Drosophila melanogaster Ras-related protein Rab6 (Rab6)

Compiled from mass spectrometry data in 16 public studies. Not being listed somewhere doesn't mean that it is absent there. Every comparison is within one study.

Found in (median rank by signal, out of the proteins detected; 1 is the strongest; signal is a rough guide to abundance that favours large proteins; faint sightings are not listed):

whole body; #810 of 4900 (2 studies, 360 to 1300)
testis; #880 of 5700 (1 study)
head; #870 of 5300 (3 studies, 350 to 1000)
prepupa; #1000 of 6900 (1 study)
S2R+ cells; #890 of 4200 (1 study)
midgut; #770 of 1900 (2 studies, 640 to 900)
larva; #1300 of 5100 (2 studies, 1100 to 1600)
S2 cells; #760 of 1400 (1 study)
male accessory gland; #820 of 1500 (1 study)
S2 cells (Drosophila melanogaster with Cricket paralysis virus); #790 of 1400 (1 study)
flight muscle; #1500 of 2200 (1 study)

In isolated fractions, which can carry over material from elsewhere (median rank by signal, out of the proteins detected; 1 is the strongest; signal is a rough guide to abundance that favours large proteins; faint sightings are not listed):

S2 cells, lipid droplets; #67 of 4100 (1 study)
L2-4 cells, membranes; #230 of 3900 (1 study)
L2-4 cells, final pellet; #230 of 3300 (1 study)
L2-4 cells, soluble nuclear extract; #300 of 3800 (1 study)
L2-4 cells, chromatin; #420 of 3400 (1 study)
L2-4 cells, cytoplasm; #440 of 3300 (1 study)

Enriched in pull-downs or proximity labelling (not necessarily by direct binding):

Shu-FLAG pull-down vs luciferase-FLAG pull-down, in anti-FLAG pull-downs from Drosophila melanogaster OSCs expressing Shu-FLAG vs anti-FLAG pull-downs from Drosophila melanogaster OSCs expressing luciferase-FLAG: quantified only in Shu-FLAG (n=3)